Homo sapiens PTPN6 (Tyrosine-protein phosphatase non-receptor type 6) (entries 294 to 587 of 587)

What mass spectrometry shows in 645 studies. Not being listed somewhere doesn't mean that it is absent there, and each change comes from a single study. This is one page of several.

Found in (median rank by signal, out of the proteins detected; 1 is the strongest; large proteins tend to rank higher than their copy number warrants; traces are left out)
• A549 cells (Homo sapiens with Influenza A virus) | no. 3200 of 8600 (3 studies, 2500 to 4100)
• Calu-3 cells (Homo sapiens with Severe acute respiratory syndrome coronavirus 2) | no. 3000 of 7400 (4 studies, 1600 to 3500)
• hESC-derived organoids | no. 2900 of 7200 (1 study)
• A549-ACE2 cells | no. 2500 of 5300 (2 studies, 2200 to 2900)
• bronchial epithelial cells | no. 2400 of 4600 (2 studies, 2000 to 2800)
• SW1990 cells | no. 2900 of 7000 (1 study)
• A-498 cells | no. 3000 of 7400 (1 study)
• A549-hACE2 cells (Homo sapiens with Severe acute respiratory syndrome coronavirus 2) | no. 2900 of 6700 (1 study)
• transplanted colon organoids | no. 2400 of 4700 (1 study)
• prostate cancer cells | no. 3500 of 9600 (1 study)
• stratum corneum | no. 2100 of 3500 (1 study)
• Capan-2 cells | no. 2500 of 4900 (1 study)
• RCC4 cells | no. 2800 of 6300 (1 study)
• NCI-H1568 cells | no. 3100 of 7200 (1 study)
• meninges | no. 2000 of 3100 (1 study)
• intestinal organoid monolayers (Homo sapiens with microbial community) | no. 2900 of 6300 (1 study)
• enteroids | no. 2900 of 6300 (1 study)
• Caco-2 cells | no. 2800 of 6000 (4 studies, 2600 to 3000)
• keratinocytes | no. 2400 of 4400 (2 studies, 2100 to 2700)
• NIH:OVCAR-3 cells | no. 2600 of 4900 (1 study)
• occipital artery | no. 2400 of 4200 (1 study)
• KM12C cells | no. 3100 of 6800 (1 study)
• 22Rv1 cells | no. 3000 of 6300 (4 studies, 1900 to 4000)
• HGEK-16 gingival keratinocytes (Homo sapiens with Aggregatibacter actinomycetemcomitans) | no. 2200 of 3300 (1 study)
• ovarian clear cell carcinoma cells | no. 3000 of 6100 (1 study)
• A549 cells | no. 3200 of 7200 (19 studies, middle half 2500 to 3500)
• A549-ACE2 cells (Homo sapiens with Severe acute respiratory syndrome-related coronavirus) | no. 2600 of 4800 (1 study)
• HCCLM3 cells | no. 2900 of 5800 (1 study)
• HEK293 Flp-In cells | no. 3500 of 8400 (1 study)
• OE33 cells | no. 2300 of 3700 (1 study)
• skin organoid epidermis | no. 3300 of 7100 (1 study)
• embryonic stem cells | no. 3400 of 7200 (5 studies, 2800 to 5400)
• KM12SM cells | no. 3200 of 6700 (1 study)
• bronchial epithelial cells (Homo sapiens with Severe acute respiratory syndrome coronavirus 2) | no. 2900 of 5400 (1 study)
• iPS cells | no. 3400 of 7100 (2 studies, 2800 to 3900)
• bile duct | no. 2700 of 4600 (1 study)
• IGROV1 cells | no. 2900 of 5200 (1 study)
• induced pluripotent stem cells | no. 3600 of 7800 (7 studies, 2500 to 4300)
• OVCAR-8 cells | no. 3200 of 6300 (2 studies, 2500 to 3900)
• jejunal enteroids | no. 3300 of 6700 (1 study)
• LP-1 cells | no. 3700 of 8100 (1 study)
• HPAF-II cells | no. 2900 of 4900 (1 study)
• hepatocytes | no. 3000 of 5200 (2 studies, 2600 to 3300)
• KYSE-270 cells | no. 3700 of 8300 (1 study)
• bronchial epithelial cells (Homo sapiens with Severe acute respiratory syndrome-related coronavirus) | no. 3000 of 5400 (1 study)
• brain | no. 3300 of 6300 (1 study)
• Calu-3 cells | no. 3600 of 7400 (2 studies, 3500 to 3700)
• Caco-2 cells (Homo sapiens with Severe acute respiratory syndrome coronavirus 2) | no. 3100 of 5200 (3 studies, 2100 to 3600)
• SU.86.86 cells | no. 3800 of 7900 (1 study)
• OECM-1 cells | no. 3500 of 6700 (1 study)
• kidney | no. 2800 of 4200 (4 studies, 260 to 3300)
• kidney tubular epithelial cells | no. 4100 of 9200 (1 study)
• JHOC-5 cells | no. 3600 of 6900 (2 studies, 1700 to 5500)
• thoracic aorta | no. 3600 of 6800 (1 study)
• cultured breast cell line | no. 3600 of 6900 (1 study)
• renal proximal tubular epithelial cells | no. 3800 of 7500 (1 study)
• T47D cells | no. 3000 of 4800 (3 studies, 2600 to 3500)
• renal proximal tubular epithelial cells (Homo sapiens with BK polyomavirus) | no. 3800 of 7500 (1 study)
• high-grade glioma | no. 3000 of 4600 (1 study)
• iPSC-derived cardiomyocytes | no. 4100 of 8600 (2 studies)
• skeletal muscle | no. 3200 of 5100 (1 study)
• trophectoderm-like cells | no. 4200 of 8600 (1 study)
• PC-3 cells | no. 3800 of 6900 (3 studies, 3500 to 4400)
• HaCaT cells (Homo sapiens with Human alphaherpesvirus 1) | no. 3500 of 5800 (1 study)
• myocardium | no. 3700 of 6000 (1 study)
• OVSAHO cells | no. 3400 of 5000 (1 study)
• BT-549 cells | no. 3300 of 4800 (1 study)
• Huh7 cells | no. 4600 of 9000 (4 studies, 3600 to 5300)
• K562 cells | no. 4200 of 7700 (2 studies, 4100 to 4400)
• KURAMOCHI cells | no. 3500 of 5100 (1 study)
• gastric cancer cell lines | no. 4200 of 7500 (1 study)
• HEK293 cells | no. 4100 of 7000 (6 studies, 1500 to 5800)
• low-grade serous ovarian carcinoma cell lines | no. 3600 of 5500 (1 study)
• placenta barrier model | no. 4100 of 7000 (1 study)
• ARPE-19 cells | no. 4500 of 8300 (1 study)
• MIA PaCa-2 cells | no. 4600 of 8600 (1 study)
• SK-MEL-28 cells | no. 5200 of 11000 (1 study)
• HepG2 cells | no. 4500 of 8200 (8 studies, middle half 4100 to 5000)
• choroid plexus organoids | no. 4000 of 6300 (1 study)
• embryoid bodies | no. 4300 of 7200 (1 study)
• liver spheroids | no. 3900 of 5900 (1 study)
• MDA-MB-231 cells | no. 4300 of 7000 (5 studies, 3200 to 5600)
• MCF10A cells | no. 4400 of 7400 (3 studies, 3500 to 4400)
• DU145 cells | no. 4100 of 6200 (2 studies, 4000 to 4200)
• GP2d cells | no. 4300 of 6700 (1 study)
• proximal tubular epithelial cells | no. 4200 of 6400 (1 study)
• foreskin fibroblasts | no. 5000 of 9000 (1 study)
• skin tumor | no. 4300 of 6500 (1 study)
• Hep3B2.1-7 cells | no. 4400 of 6600 (1 study)
• NCI-H1975 cells | no. 4900 of 7900 (1 study)
• RC-K8 cells | no. 4900 of 7800 (1 study)
• iPSC-derived cardiac cells | no. 4600 of 6800 (1 study)
• 1321N1 cells | no. 5800 of 11000 (1 study)
• KM12 cells | no. 4700 of 6700 (1 study)
• medulloblastoma | no. 5400 of 8200 (1 study)
• A375 cells | no. 5700 of 9000 (1 study)
• medulloblastoma tumor | no. 5500 of 8300 (1 study)

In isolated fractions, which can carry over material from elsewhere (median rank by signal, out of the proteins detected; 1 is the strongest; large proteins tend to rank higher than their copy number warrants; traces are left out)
• PLB-985 cells, extracellular vesicles | no. 54 of 1500 (1 study)
• CD4+ T cells, extracellular vesicles | no. 53 of 1000 (1 study)
• PLB-985 cells, extracellular vesicles (Homo sapiens with Aspergillus fumigatus) | no. 66 of 1500 (1 study)
• natural killer cells, extracellular vesicles | no. 51 of 700 (1 study)
• regulatory T cells, extracellular vesicles | no. 72 of 840 (1 study)
• SEM cells, cell surface | no. 130 of 2400 (1 study)
• MOLM-14 cells, extracellular vesicles | no. 170 of 2800 (1 study)
• MM.1S cells, cell surface | no. 170 of 2900 (1 study)
• MDS-L cells, nucleus | no. 160 of 2400 (1 study)
• CD8+ T cells, extracellular vesicles | no. 87 of 580 (1 study)
• neutrophils, cytosol | no. 150 of 1500 (1 study)
• Jurkat cells, extracellular vesicles | no. 240 of 3100 (2 studies, 200 to 270)
• AMO-1 cells, cell surface | no. 270 of 3300 (3 studies, 260 to 590)
• HL-60 cells, SMA-resistant membranes | no. 180 of 1400 (1 study)
• platelets, secretome | no. 220 of 1900 (1 study)
• BEL-1 cells, cell surface | no. 250 of 2300 (1 study)
• TOM-1 cells, cell surface | no. 260 of 2300 (1 study)
• HL-60 cells, nucleus | no. 210 of 1600 (2 studies, 200 to 230)
• neutrophils, neutrophil extracellular traps | no. 140 of 640 (1 study)
• salivary pellicle, 3-min pellicle | no. 120 of 440 (1 study)
• activated naive B cells, cytoplasm | no. 130 of 560 (1 study)
• BV-173 cells, cell surface | no. 280 of 2500 (1 study)
• SU-DHL-5 cells, chromatin | no. 350 of 3400 (1 study)
• primary NK cells, extracellular vesicles | no. 260 of 1700 (1 study)
• monocyte-derived macrophages, culture medium | no. 190 of 930 (1 study)
• ARH-77 cells, cell surface | no. 320 of 2500 (1 study)
• monocyte-derived macrophages, cell surface | no. 200 of 890 (1 study)
• MOLM-13 cells, mitochondria | no. 310 of 2100 (1 study)
• KOPN-8 cells, cell surface | no. 320 of 2100 (1 study)
• U937 cells, culture medium | no. 320 of 2100 (1 study)
• bronchoalveolar lavage fluid, depleted of abundant proteins | no. 300 of 1700 (1 study)
• EBV B lymphoblastoid cells, cell surface | no. 380 of 2700 (1 study)
• LS1034 cells, culture medium | no. 570 of 5700 (1 study)
• BLaER1 cells, chromatin | no. 540 of 4800 (1 study)
• platelets, extracellular vesicles | no. 240 of 810 (1 study)
• amniotic fluid, extracellular vesicles | no. 380 of 1900 (1 study)
• hemodialysis filter membrane eluate, eluate | no. 280 of 1000 (1 study)
• RS4;11 cells, cell surface | no. 450 of 2600 (1 study)
• plasma cells, cell surface | no. 560 of 3500 (1 study)
• appendix, lysosome-enriched fraction | no. 500 of 2100 (1 study)
• REH cells, cell surface | no. 530 of 2300 (1 study)
• HCT116 cells, nucleus | no. 790 of 4700 (1 study)
• SUP-B15 cells, cell surface | no. 580 of 2300 (1 study)
• KE-37 cells, centrosomes | no. 670 of 3000 (1 study)
• KBM-7 cells, chromatin | no. 900 of 3200 (1 study)
• metastatic melanoma tissue, extracellular vesicles | no. 1300 of 6000 (1 study)
• naive pluripotent stem cells, chromatin | no. 1300 of 5600 (1 study)

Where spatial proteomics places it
• nucleus | CFBE41o- cells

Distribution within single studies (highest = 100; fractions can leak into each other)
• haematopoietic and lymphoid cancer cell lines 100, large intestine cancer cell lines 22, breast cancer cell lines 15, kidney cancer cell lines 15, down to autonomic ganglia cancer cell lines 4
• MCF7 cells 100, HCC70 cells 97, SK-BR-3 cells 67, HCC1187 cells 64, down to BT-549 cells 27
• HCC1419 cells 100, BT-20 cells 95, MCF7 cells 94, SUM149PT cells 82, down to MDA-MB-157 cells 25
• MDA-MB-453 cells 100, HCC1937 cells 86, SUM185PE cells 68, MDA-MB-468 cells 66, down to BT-549 cells 27
• Kupffer cells 100, hepatocytes 4, liver sinusoidal endothelial cells 1
• induced pluripotent stem cells 100, embryoid bodies 41, foreskin fibroblasts 23
• HT-29 cells 100, induced pluripotent stem cells 85, RKO cells 7
• embryoid bodies 100, embryonic stem cells 63, foreskin fibroblasts 35
• SEM cells cell surface 100, TOM-1 cells cell surface 32, BEL-1 cells cell surface 24, BV-173 cells cell surface 21, down to RS4;11 cells cell surface 10
• OCI-AML3 cells 100, MV4-11 cells 96, MOLM-13 cells 93, PL-21 cells 88, down to KG-1a cells 1
• SEM cells 100, MOLT-16 cells 98, Kasumi-10 cells 94, CCRF-SB cells 93, down to DND-41 cells 19
• TT cells 100, COR-L24 cells 69, KYSE-270 cells 33, SU.86.86 cells 28
• Jurkat cells 100, CAL-33 cells 25, HEK293T cells 16, SK-N-AS cells 14
• HCT116 cells 100, HEK293T cells 7, U2OS cells 3, RPE1 cells 3
• Jurkat cells 100, MCF7 cells 20, NCI-H2030 cells 14, A431 cells 11, down to K562 cells 1
• MM.1S cells extracellular vesicles 100, H929 cells extracellular vesicles 19, U266 cells extracellular vesicles 9
• HPAC cells 100, Panc 10.05 cells 56, AsPC-1 cells 53, SW1990 cells 37, down to PANC-1 cells 17
• Jurkat cells 100, LNCaP cells 20, MCF7 cells 13, A549 cells 10, down to U2OS cells 1
• JHOC-5 cells 100, CaOV3 cells 86, NIH:OVCAR-3 cells 58, IGROV1 cells 46, down to KURAMOCHI cells 30
• gastric tumor tissue immune cells 100, gastric tumor tissue 21, gastric tumor stroma 20
• NOMO-1 cells 100, MOLM-16 cells 62, K562 cells 3

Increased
• gefitinib (48 h) vs untreated, both with control siRNA, in human A431 epidermoid carcinoma cells: 1.3× (n=3)
• Crohn's disease affected area vs control, in ascending colon biopsies from pediatric patients: 1.8× (n=32)
• ulcerative colitis affected area vs control, in ascending colon biopsies from pediatric patients: 2.4× (n=30)
• activated platelet-rich plasma vs platelet-poor plasma, in blood plasma fractions of elderly patients after depletion of abundant proteins: 2.4× (n=32)
• SARS-CoV-2 infection (24 h) vs mock, in human Calu-3 cells: 1.4× (n=3)
• hESC-macrophage engraftment vs no macrophages, day 3, in engineered cardiac microtissues from human embryonic stem cell-derived cardiomyocytes and fibroblasts: quantified only in Macrophage day 3 (n=7)
• inflamed Crohn's disease vs non-IBD control, in colon mucosa from surgical resections of humans: 1.5× (n=8)
• embryoid body differentiation vs undifferentiated stem cells, in embryoid bodies differentiated from human HS980 embryonic stem cells vs human HS980 embryonic stem cells: 1.4× (n=3)
• active eosinophilic esophagitis vs controls without active disease, in esophageal biopsies from people: 2.9× (n=15)
• CSC-enriched spheroids in serum-free 3D culture vs adherent parental cells in serum-containing medium, in human HCT116 colorectal cancer cells: 5.1× (n=3)
• COX6B1 knockout vs wild type, in human HEK293 cells: 1.6× (n=3)
• ATP5F1B knockout vs wild type, in human HEK293 cells: 2× (n=3)
• 14 days on 3D PDMS scaffolds vs day 0, in CD34-positive hematopoietic stem cells from mobilized peripheral blood of healthy donors, expanded in vitro: 1.5× (n=4)
• ATRA (10 µM, 72 h) vs no ATRA, wild type, in human HL-60 cells: 4.4× (n=2)
• day 1 vs day 0 of neuronal differentiation, in H9 human embryonic stem cells differentiating into induced neurons by NGN2 induction: 1.6× (n=2)
• day 2 vs day 0 of neuronal differentiation, in H9 human embryonic stem cells differentiating into induced neurons by NGN2 induction: 1.4× (n=2)
• iPSC 201B7 vs parental dermal fibroblasts, in human induced pluripotent stem cells 201B7 vs human dermal fibroblasts HDF1388 in culture: quantified only in iPSC (n=3)
• aneurysm tissue without thrombus vs control aorta, in infrarenal abdominal aorta tissue from human adults: 12× (n=5)
• Crohn's disease vs healthy control, in intestinal biopsies (ileum or colon) from newly diagnosed, treatment-naive patients and healthy controls: 2.1× (n=67)
• day 17 of differentiation vs day 0, in human induced pluripotent stem cells differentiated into keratinocytes in culture: 2.3× (n=5)
• LIN28A overexpression vs empty vector, in human K562 cells stably transduced with a lentiviral vector: 1.4× (n=3)
• lymphocyte-rich hepatocellular carcinoma vs adjacent normal tissue, in formalin-fixed paraffin-embedded liver tissue from patients with hepatocellular carcinoma: 1.8× (n=13)
• severe alcohol-related hepatitis vs healthy liver, in RIPA-soluble protein fraction of human liver tissue: 1.8× (n=11)
• severe alcohol-related hepatitis vs healthy liver, in RIPA-insoluble protein fraction of human liver tissue: 2.6× (n=11)
• severe alcohol-related hepatitis vs alcohol-related cirrhosis, in RIPA-insoluble protein fraction of human liver tissue: 2.2× (n=11)
• 10 nM R1881 vs ethanol vehicle, in human LNCaP cells grown in charcoal-stripped serum medium: 1.6× (n=3)
• STARD7 shRNA knockdown vs control shRNA, in human MCF7 breast cancer cells: 1.6× (n=3)
• tamoxifen-resistant (TAMR) vs parental, both serum-starved and unstimulated, in human MCF7 breast cancer cells: 1.7× (n=3)
• tamoxifen-resistant (TAMR) cells with 4-hydroxytamoxifen vs parental cells in normal medium, in human MCF7 breast cancer cells: 2.2× (n=3)
• CAF-induced MDSC vs immature dendritic cells, in monocyte-derived myeloid cells from healthy human blood donors: 1.7× (n=3)
• EZH2 inhibitor vs DMSO, in human OCI-Ly18 diffuse large B cell lymphoma cells: 1.7× (n=4)
• DOT1L inhibitor plus EZH2 inhibitor vs DMSO, in human OCI-Ly18 diffuse large B cell lymphoma cells: 12× (n=4)
• RMC-7977 (168 h) vs DMSO, in human PANC-1 pancreatic cancer cells: 1.7× (n=3)
• acinar cell carcinoma vs normal, in formalin-fixed paraffin-embedded pancreas tissue from people: 4.2× (n=9)
• pancreatoblastoma vs normal, in formalin-fixed paraffin-embedded pancreas tissue from people: 2.6× (n=9)
• pancreatic ductal adenocarcinoma vs normal, in formalin-fixed paraffin-embedded pancreas tissue from people: 4.9× (n=9)
• 5 uM brequinar (7 days) vs DMSO, in human PaTu-8902 pancreatic cancer cells: 1.5× (n=3)
• 5 uM brequinar (24 h) vs DMSO, in human PaTu-8988T pancreatic cancer cells: 1.5× (n=3)
• 2 days after wounding vs 1 day after wounding, in full-thickness skin biopsies from leg wounds of healthy older adults: 2× (n=14)
• 7 days after wounding vs 1 day after wounding, in full-thickness skin biopsies from leg wounds of healthy older adults: 1.6× (n=14)
• periprosthetic joint infection vs non-infectious arthroplasty failure, in sonicate fluid from arthroplasty components removed at revision surgery from people: 3× (n=24)
• TNF plus cycloheximide (24 h) vs before treatment, in culture supernatant of human THP-1 cells: 2.5× (n=4)
• reconditioning with whole blood vs decellularized, in tissue-engineered human veins: 1.5× (n=15)

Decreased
• thalidomide-degrader-resistant vs parental, in human A1847 ovarian cancer cells: 1.6× (n=4)
• EBV infection (4 days) vs uninfected, in primary B cells isolated from human peripheral blood and cultured: 1.7× (n=3)
• EBV infection (7 days) vs uninfected, in primary B cells isolated from human peripheral blood and cultured: 1.6× (n=3)
• EBV infection (14 days) vs uninfected, in primary B cells isolated from human peripheral blood and cultured: 1.6× (n=3)
• EBV infection (28 days) vs uninfected, in primary B cells isolated from human peripheral blood and cultured: 1.7× (n=3)
• 24 h after induction vs uninduced, both DMSO vehicle, in chromatin fraction of human BLaER1 cells: 2.5× (n=3)
• RS-35d (20 µM, 24 h) vs DMSO vehicle, in human BxPC-3 pancreatic ductal adenocarcinoma cells: 3.5× (n=3)
• 48 h after BCR stimulation vs before stimulation, in primary chronic lymphocytic leukemia B cells from peripheral blood of patients, cultured ex vivo: 1.7× (n=6)
• 96 h after BCR stimulation vs before stimulation, in primary chronic lymphocytic leukemia B cells from peripheral blood of patients, cultured ex vivo: 2× (n=6)
• cortical organoids (IDMA medium) vs undifferentiated iPSCs, in 10-week cortical organoids differentiated from human induced pluripotent stem cells vs human induced pluripotent stem cells (UCLiOO017-A-1 line): quantified only in iPSC (n=3)
• embryoid bodies vs iPSCs, in embryoid bodies differentiated from human hi12 iPSCs vs human hi12 induced pluripotent stem cells: 2.5× (n=3)
• Ngn2-induced neurons (18 days) vs hiPSCs, in human hiPSC-derived Ngn2-induced neurons vs human hiPSCs: quantified only in hiPSC (n=2)
• day 6 vs day 0 of neuronal differentiation, in H9 human embryonic stem cells differentiating into induced neurons by NGN2 induction: 2× (n=2)
• day 8 vs day 0 of neuronal differentiation, in H9 human embryonic stem cells differentiating into induced neurons by NGN2 induction: 3.6× (n=2)
• day 10 vs day 0 of neuronal differentiation, in H9 human embryonic stem cells differentiating into induced neurons by NGN2 induction: 4.7× (n=2)
• day 12 vs day 0 of neuronal differentiation, in H9 human embryonic stem cells differentiating into induced neurons by NGN2 induction: 4.9× (n=2)
• day 7 of neuronal induction vs undifferentiated iPSCs, in human iPSC-derived cells carrying doxycycline-inducible NGN2, cultured feeder-free: 5.1× (n=3)
• day 3 of neuronal differentiation vs undifferentiated iPSCs, in human KOLF2.1J iPSCs differentiated into neurons in culture: 2.9× (n=5)
• day 7 of neuronal differentiation vs undifferentiated iPSCs, in human KOLF2.1J iPSCs differentiated into neurons in culture: 9.4× (n=5)
• day 10 of neuronal differentiation vs undifferentiated iPSCs, in human KOLF2.1J iPSCs differentiated into neurons in culture: 6× (n=5)
• day 14 of neuronal differentiation vs undifferentiated iPSCs, in human KOLF2.1J iPSCs differentiated into neurons in culture: 22× (n=5); this study has 2 more such comparisons
• day 3 vs day 0 of doxycycline-induced NGN3 differentiation, in human NGN3-inducible iPSC-derived neurons (NGN3m line) differentiated in culture: 1.6× (n=3)
• day 17 of differentiation vs day 0 iPSCs, in human Ff-I01 iPSCs differentiated into hepatocyte-like cells in 2D culture: 2.4× (n=2)
• imatinib-resistant ImR vs parental K562, both drug-free, in human K562 chronic myeloid leukemia cells and their imatinib-resistant derivative ImR: 2.4× (n=4)
• TGF-β1 (10 days) vs untreated, in human MCF10A cells: 1.3× (n=2)
• EZH2 inhibitor vs DMSO, in human OCI-Ly8 diffuse large B cell lymphoma cells: 1.7× (n=4)
• castration-resistant LNCaP-AI vs hormone-naive LNCaP tumours, in orthotopic tumours from human LNCaP prostate cancer cells grown in the prostate of male nude mice: 2.3× (n=3)
• 4 days vs 0 min of differentiation, in human pluripotent stem cells differentiating into cerebral organoids: 1.5× (n=4)
• 8 days vs 0 min of differentiation, in human pluripotent stem cells differentiating into cerebral organoids: 1.3× (n=4)
• U266 EVs vs MM.1s EVs, in extracellular vesicles from human U266 multiple myeloma cells vs extracellular vesicles from human MM.1s multiple myeloma cells: 12× (n=3)

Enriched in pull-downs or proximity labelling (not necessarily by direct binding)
• TCL1A antibody pull-down vs IgG isotype control, in immunoprecipitates from human chronic lymphocytic leukemia cells vs immunoprecipitates from human B-cell lysates: 2.1× (n=3)
• POU5F1B-HA pull-down vs GFP control, in anti-HA pull-downs from human HT29 colorectal cancer cells with doxycycline-induced transgene: 2.8× (n=3)
• EV RNA-tagged pull-down vs control, 1 h co-incubation, in RNA-binding protein pull-downs from human Jurkat T cells co-incubated with EVs from RBE cells: 2.3× (n=3)
• EV RNA-tagged pull-down vs control, 3 h co-incubation, in RNA-binding protein pull-downs from human Jurkat T cells co-incubated with EVs from RBE cells: 6.4× (n=3)
• galectin-9 IP vs isotype IgG IP, in anti-galectin-9 immunoprecipitates from human monocyte-derived dendritic cells vs anti-IgG isotype control immunoprecipitates from human monocyte-derived dendritic cells: 2.3× (n=3)
• surface biotinylation pull-down vs non-biotinylated control, in KMT2A-rearranged B-cell precursor acute lymphoblastic leukemia patient-derived xenograft cells isolated from spleens of NSG mice: 4.2× (n=11)
• EVI1 pull-down vs IgG control, in anti-EVI1 RIME pull-downs from human UCSD/AML1 cells: quantified only in EVI1 pull-down (n=2)

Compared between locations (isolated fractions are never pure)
• immune-enriched vs tumor-enriched cellular neighborhood, in archival FFPE triple-negative breast cancer tissue, laser-microdissected cellular neighborhoods: 5.8× higher (n=4)
• nucleus vs cytosol, resting cells, in Homo sapiens CD4+ T cells: 3.7× lower (n=3)
• membrane/organelle fraction vs cytosol, resting cells, in Homo sapiens CD4+ T cells: 2.7× lower (n=3)
• CD8+ T cells vs B cells, in Homo sapiens: 3× lower (n=4)
• fibroblastic foci vs IPF alveoli, in laser-capture microdissected formalin-fixed lung tissue from humans: 1.6× lower (n=12)
• fibroblasts vs iPSCs, in Homo sapiens: 4.4× lower (n=3)
• foreskin fibroblasts vs H9 embryonic stem cells, in Homo sapiens: 1.7× lower (n=3)
• foreskin fibroblasts vs HS980 embryonic stem cells, in Homo sapiens: 1.8× lower (n=3)
• HCT116 vs HCT15 cells, both with BSA vehicle, in Homo sapiens: 1.8× higher (n=6)
• nuclear fraction vs cytoplasmic fraction, in Homo sapiens HEK293F cells: 3.6× lower (n=4)
• 100,000 g pellet vs 10,000 g pellet, in extracellular vesicles from conditioned medium of human Jurkat cells: 1.9× higher (n=3)
• KURAMOCHI vs NIHOVCAR3 cells, in Homo sapiens: 2× lower (n=6)
• KURAMOCHI vs CAOV3 cells, in Homo sapiens: 2.9× lower (n=6)
• liver sinusoidal endothelial cells vs hepatocytes, in Homo sapiens: 13× lower (n=3)
• low-density vs normal-density neutrophils, both after surgery, in Homo sapiens: 2× lower (n=4)
• RKO cells vs iPSCs, in Homo sapiens: 11× lower (n=3)
• skull vs pelvis, in Homo sapiens: 1.7× lower (n=15)
• skull vs vertebra, in Homo sapiens: 1.6× lower (n=15)

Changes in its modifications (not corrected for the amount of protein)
• S10 phosphorylation (P29350): CRP-XL (10 µg/ml, 5 min) vs resting, in washed blood platelets from healthy adult volunteers: 2× higher (n=5)
• S160 phosphorylation (P29350): 18 nM carfilzomib (24 h) vs DMSO, in human MM.1S multiple myeloma cells: 26× higher (n=3)
• S26 phosphorylation (P29350): 18 nM carfilzomib (24 h) vs DMSO, in human MM.1S multiple myeloma cells: 19× higher (n=3)
• Y208 phosphotyrosine (P29350): BTK L528W vs wild-type BTK, both DMSO-treated, in human TMD8 lymphoma cells expressing BTK: 1.6× lower (n=2)
• Y214 tyrosine phosphorylation (P29350): 3-IB-PP1 (120 min) vs DMSO, in human TMD8 B-cell lymphoma cells expressing analog-sensitive CSK-T266G: 1.5× higher (n=2)
• Y276 tyrosine phosphorylation (P29350): 3-IB-PP1 (120 min) vs DMSO, in human TMD8 B-cell lymphoma cells expressing analog-sensitive CSK-T266G: 1.6× higher (n=2)
• Y276 tyrosine phosphorylation (P29350): CSK inhibitor (120 min) vs DMSO, in human TMD8 B-cell lymphoma cells: 2.7× higher (n=3)
• Y301 phosphotyrosine (P29350): pirtobrutinib vs DMSO in wild-type BTK cells, in human TMD8 lymphoma cells expressing BTK: 1.6× higher (n=2)
• Y306 phosphotyrosine (P29350): pirtobrutinib vs DMSO in wild-type BTK cells, in human TMD8 lymphoma cells expressing BTK: 1.4× higher (n=2)
• Y536 phosphotyrosine (P29350): CRP-XL (10 µg/ml, 5 min) vs resting, in washed blood platelets from healthy adult volunteers: 1.3× higher (n=5)
• Y536 tyrosine phosphorylation (P29350): CSK inhibitor (15 min) vs DMSO, in human DOHH2 B-cell lymphoma cells: 2.2× higher (n=3)
• Y536 tyrosine phosphorylation (P29350): CSK inhibitor (120 min) vs DMSO, in human DOHH2 B-cell lymphoma cells: 1.7× lower (n=3)
• Y536 phosphorylation (P29350): 10% serum (10 min) vs untreated, in human HaCaT cells: 2.9× lower (n=4)
• Y536 tyrosine phosphorylation (P29350): CSK inhibitor (15 min) vs DMSO, in human HBL1 B-cell lymphoma cells: 2.5× higher (n=3)
• Y536 phosphorylation (P29350): SCF (8 min) vs untreated, in human skin-derived mast cells cultured from skin: quantified only in SCF 8 min (n=3)
• Y536 phosphotyrosine (P29350): BTK L528W vs wild-type BTK, both DMSO-treated, in human TMD8 lymphoma cells expressing BTK: 1.5× higher (n=2)
• Y536 phosphotyrosine (P29350): pirtobrutinib vs DMSO in wild-type BTK cells, in human TMD8 lymphoma cells expressing BTK: 1.9× higher (n=2)
• Y536 phosphotyrosine (P29350): pirtobrutinib vs DMSO in BTK L528W cells, in human TMD8 lymphoma cells expressing BTK: 1.6× higher (n=3)
• Y536 tyrosine phosphorylation (P29350): 3-IB-PP1 (120 min) vs DMSO, in human TMD8 B-cell lymphoma cells expressing analog-sensitive CSK-T266G: 1.6× lower (n=2)
• Y536 tyrosine phosphorylation (P29350): CSK inhibitor (120 min) vs DMSO, in human TMD8 B-cell lymphoma cells: 2.7× lower (n=3)
• Y541 phosphotyrosine (P29350): pirtobrutinib vs DMSO in wild-type BTK cells, in human TMD8 lymphoma cells expressing BTK: 1.9× higher (n=2)
• Y541 phosphotyrosine (P29350): pirtobrutinib vs DMSO in BTK L528W cells, in human TMD8 lymphoma cells expressing BTK: 1.6× higher (n=3)
• Y564 phosphorylation (P29350): CRP-XL (10 µg/ml, 5 min) vs resting, in washed blood platelets from healthy adult volunteers: 2× higher (n=5)
• Y564 phosphotyrosine (P29350): pirtobrutinib vs DMSO in wild-type BTK cells, in human TMD8 lymphoma cells expressing BTK: 1.4× higher (n=2)
• Y564 phosphotyrosine (P29350): pirtobrutinib vs DMSO in BTK L528W cells, in human TMD8 lymphoma cells expressing BTK: 1.6× higher (n=3)
• Y564 tyrosine phosphorylation (P29350): 3-IB-PP1 (15 min) vs DMSO, in human TMD8 B-cell lymphoma cells expressing analog-sensitive CSK-T266G: 1.9× higher (n=2)
• Y564 tyrosine phosphorylation (P29350): CSK inhibitor (120 min) vs DMSO, in human TMD8 B-cell lymphoma cells: 2.1× lower (n=3)
• Y64 tyrosine phosphorylation (P29350): 3-IB-PP1 (15 min) vs DMSO, in human TMD8 B-cell lymphoma cells expressing analog-sensitive CSK-T266G: 5.5× higher (n=2)
• Y64 tyrosine phosphorylation (P29350): 3-IB-PP1 (120 min) vs DMSO, in human TMD8 B-cell lymphoma cells expressing analog-sensitive CSK-T266G: 2.2× higher (n=2)
• Y64 tyrosine phosphorylation (P29350): CSK inhibitor (15 min) vs DMSO, in human TMD8 B-cell lymphoma cells: 6.8× higher (n=3)